BEST:GH09055 (Zinc carboxypeptidase A 1) in Drosophila melanogaster [Q7JVX3]

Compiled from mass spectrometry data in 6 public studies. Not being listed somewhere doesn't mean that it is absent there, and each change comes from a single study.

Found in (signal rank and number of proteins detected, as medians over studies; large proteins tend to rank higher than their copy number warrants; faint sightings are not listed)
prepupa: no. 830 of 6900 (1 study)
embryo: no. 880 of 1600 (1 study)
larva: no. 1700 of 5100 (2 studies, 1500 to 1800)
head: no. 1700 of 4600 (2 studies, 1500 to 1900)

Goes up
salm knockdown vs wild type [indirect flight muscles of adult Drosophila melanogaster]: 3.1-fold (n=2)

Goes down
Lsp2 RNAi vs lacZ RNAi control [adult female Drosophila melanogaster at day 4]: 1.6-fold (n=6)
POLγ exonuclease-deficient mtDNA mutator vs tamas wild-type control [fat body of third instar Drosophila melanogaster larvae]: 4.1-fold (n=4)
heterozygous dilp1 mutation vs mtDNA mutator alone [whole third instar Drosophila melanogaster larvae]: 1.5-fold (n=4)

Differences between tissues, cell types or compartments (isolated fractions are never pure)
jump muscle vs flight muscle [Drosophila melanogaster]: 1.6-fold higher (n=2)